Klf2 Krueppel-like factor 2 in Mus musculus

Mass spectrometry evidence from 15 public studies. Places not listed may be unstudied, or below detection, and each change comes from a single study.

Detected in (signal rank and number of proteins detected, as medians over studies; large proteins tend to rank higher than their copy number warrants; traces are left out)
- naive CD4+ T cells	rank 2600 of 4500 (1 study)
- embryonic stem cells	rank 3300 of 5900 (8 studies, middle half 2800 to 3800)
- pluripotent stem cells	rank 4200 of 7000 (1 study)

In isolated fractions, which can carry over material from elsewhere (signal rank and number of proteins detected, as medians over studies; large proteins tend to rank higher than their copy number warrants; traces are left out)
- pluripotent stem cells, chromatin	rank 1200 of 5600 (1 study)

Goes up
- cytoplasmic fraction of bone marrow cells from INR leukemic mice co-cultured with bone marrow endothelial cells; Compound 27 Elovl1 inhibitor (5 days) vs vehicle: 1.5-fold (n=3)
- chromatin purified by SPACE from 46C mouse embryonic stem cells; 2i + LIF medium vs serum + LIF medium: 1.9-fold (n=2)
- 46C mouse embryonic stem cells; 2i + LIF medium vs serum + LIF medium: 2.5-fold (n=2)
- splenic B cells from adult C57BL/6J mice; fluvastatin pre-treatment vs none, both LPS + IL-4 in normal medium: 10-fold (n=4)

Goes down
- CD19+ B cells sorted from lymph nodes of adult C57BL/6 mice; LPS and IL-4 (24 h) vs naive: 2.2-fold (n=3)
- B cells purified from lymph nodes of adult C57BL/6 mice; anti-CD40 (40 h) vs naive: 2.7-fold (n=3)
- B cells purified from lymph nodes of adult C57BL/6 mice; anti-CD40 + IL-4 (40 h) vs naive: 3.2-fold (n=3)
- B cells purified from lymph nodes of adult C57BL/6 mice; anti-IgM + anti-CD40 + IL-4 (40 h) vs naive: 8.8-fold (n=3)
- B cells purified from lymph nodes of adult C57BL/6 mice; anti-IgM + IL-4 (40 h) vs naive: 3.4-fold (n=3)
- ZFP143-FKBP knock-in E14 mouse embryonic stem cells; dTAG-V1 (24 h) vs DMSO: 1.6-fold (n=4)

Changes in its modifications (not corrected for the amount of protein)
- S246 phosphorylation (Q60843): mouse embryonic stem cells (E14TG2a) differentiated towards epiblast-like cells; 72 h of epiblast-like cell induction vs untreated: quantified only in 0 min (n=4)
- S246 phosphorylation (Q60843): Erk1-knockout, Erk2-null mouse embryonic stem cells expressing analogue-sensitive Erk2 Q103A and inducible cRAF-ErT2; 4OHT induction of cRAF-ErT2 (2 h) vs non-induced, both with DMSO: 1.4-fold lower (n=3)
- S247 phosphorylation (Q60843): mouse embryonic stem cells (E14TG2a) differentiated towards epiblast-like cells; 6 h of epiblast-like cell induction vs untreated: 3.4-fold lower (n=4)
- S247 phosphorylation (Q60843): mouse embryonic stem cells (E14TG2a) differentiated towards epiblast-like cells; 24 h of epiblast-like cell induction vs untreated: 6.1-fold lower (n=4)
- S247 phosphorylation (Q60843): mouse embryonic stem cells (E14TG2a) differentiated towards epiblast-like cells; 72 h of epiblast-like cell induction vs untreated: quantified only in 0 min (n=4)
- S247 phosphorylation (Q60843): mouse embryonic stem cells grown in SILAC medium; etoposide (0.5 µM, 4 h) vs untreated: 6.7-fold lower (n=2)
- T171 and/or S175 phosphorylation (Q60843): mouse embryonic stem cells (E14TG2a) differentiated towards epiblast-like cells; 72 h of epiblast-like cell induction vs untreated: quantified only in 0 min (n=4)
- T171 and/or S175 phosphorylation (Q60843): mouse embryonic stem cells grown in SILAC medium; etoposide (0.5 µM, 4 h) vs untreated: 6.5-fold lower (n=2)
- T243 phosphorylation (Q60843): mouse embryonic stem cells (E14TG2a) differentiated towards epiblast-like cells; 24 h of epiblast-like cell induction vs untreated: 3.4-fold lower (n=4)
- T243 phosphorylation (Q60843): mouse embryonic stem cells (E14TG2a) differentiated towards epiblast-like cells; 72 h of epiblast-like cell induction vs untreated: quantified only in 0 min (n=4)
- T243 phosphorylation (Q60843): mouse embryonic stem cells grown in SILAC medium; etoposide (0.5 µM, 4 h) vs untreated: 7.5-fold lower (n=2)